== Piwi-like protein (prg-1), Caenorhabditis elegans ==

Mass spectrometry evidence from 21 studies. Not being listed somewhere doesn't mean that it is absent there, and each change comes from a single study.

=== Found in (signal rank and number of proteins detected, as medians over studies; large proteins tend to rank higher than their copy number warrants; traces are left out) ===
* gonad; no. 650 of 2500 (1 study)
* young adult; no. 770 of 3000 (4 studies, 490 to 1400)
* whole animal; no. 1200 of 5000 (3 studies, 1200 to 1300)
* whole body; no. 1600 of 5100 (4 studies, 540 to 2800)
* whole organism; no. 1600 of 4100 (6 studies, 1000 to 2000)
* adult worm; no. 1300 of 2100 (1 study)

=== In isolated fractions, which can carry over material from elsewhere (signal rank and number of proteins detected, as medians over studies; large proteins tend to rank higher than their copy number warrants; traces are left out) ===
* whole animal, insoluble fraction; no. 1100 of 3900 (1 study)

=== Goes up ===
* adult day 10 vs adult day 1 [single whole adult Caenorhabditis elegans worms]: 3.2-fold (n=10)
* adult day 10 vs adult day 5 [single whole adult Caenorhabditis elegans worms]: 3.4-fold (n=10)
* day 15 vs day 1 of adulthood, wild type [whole adult C. elegans worms]: 1.7-fold (n=4)

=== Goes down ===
* day 6 vs day 0, wild type [insoluble protein aggregates from Caenorhabditis elegans]: 4.5-fold (n=3)
* daf-2(e1370) vs wild type, both at day 15 of adulthood [whole adult C. elegans worms]: 1.7-fold (n=4)
* adult day 12 vs adult day 2, both control RNAi [whole adult Caenorhabditis elegans worms fed E. coli HT115]: 1.9-fold (n=5)

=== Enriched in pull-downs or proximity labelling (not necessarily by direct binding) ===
* TurboID::PRG-1 pull-down vs TurboID::PIE-1 3'UTR control [TurboID proximity-labelling pull-downs from adult Caenorhabditis elegans]: 79-fold (n=3)
* UV-crosslinked vs non-crosslinked oligo(dT) capture, vhl-1(ok161) mutant [oligo(dT) pull-downs from young adult vhl-1(ok161) mutant Caenorhabditis elegans worms]: 27-fold (n=2)

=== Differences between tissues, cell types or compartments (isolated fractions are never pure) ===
* gonad vs intestine, tissue pooled from five worms [Caenorhabditis elegans]: 6.6-fold higher (n=4)